Mus musculus Rhag Ammonium transporter Rh type A

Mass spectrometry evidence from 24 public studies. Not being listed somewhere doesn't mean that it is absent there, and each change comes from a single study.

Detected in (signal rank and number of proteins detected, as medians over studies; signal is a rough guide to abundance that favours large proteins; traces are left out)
bone marrow; #1700 of 7600 (2 studies, 1600 to 1700)
spleen; #2200 of 7500 (7 studies, 1000 to 3300)
femur; #2000 of 6200 (1 study)
pelvis; #2100 of 6100 (1 study)
blood myeloid cells; #2300 of 6000 (1 study)
calvaria; #2100 of 4600 (1 study)
reticulocytes; #1400 of 2000 (1 study)
forearm bone; #2600 of 6400 (1 study)
right atrium; #3000 of 5500 (1 study)
left atrium; #3000 of 5500 (1 study)
liver; #3500 of 6400 (4 studies, 3100 to 5100)
lung; #4400 of 8800 (2 studies, 3800 to 4900)
brown adipose tissue; #4100 of 6000 (3 studies, 2400 to 4800)
visceral adipose tissue; #5300 of 8700 (1 study)
subcutaneous adipose tissue; #5900 of 8700 (1 study)

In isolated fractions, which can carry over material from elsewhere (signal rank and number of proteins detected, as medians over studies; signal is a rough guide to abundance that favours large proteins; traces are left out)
heart, mitochondria; #520 of 2000 (1 study)

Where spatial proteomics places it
plasma membrane; liver

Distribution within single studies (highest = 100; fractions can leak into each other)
spleen 100, bone marrow 53, heart 11, gonadal adipose tissue 10, down to brain 6

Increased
cold (5 °C) vs thermoneutral (30 °C), 3 weeks, in subcutaneous white adipose tissue of male C57BL/6J mice: 1.5x (n=5)

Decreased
adenine-induced chronic kidney disease vs control diet, both vehicle-treated, in tibial bone marrow of adult male C57BL/6JCrl mice: 1.8x (n=5)
bleomycin (21 days) vs PBS, in wild type, in lung of adult C57BL/6J mice: 1.4x (n=3)
Ube2h conditional knockout (Vav1-Cre) vs wild type, in sorted blood reticulocytes of mice: 1.4x (n=3)
4 weeks vs 1 week of age, in spleen of C57BL/6J mice: 1.5x (n=10)

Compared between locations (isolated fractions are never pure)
left atrium vs left ventricle, in heart tissue of mice: 5.7x higher (n=3)
lung vs liver, ZT7, in Mus musculus nuclear extract: quantified only in Lung ZT7 (n=3)
right atrium vs right ventricle, in heart tissue of mice: 3.9x higher (n=3)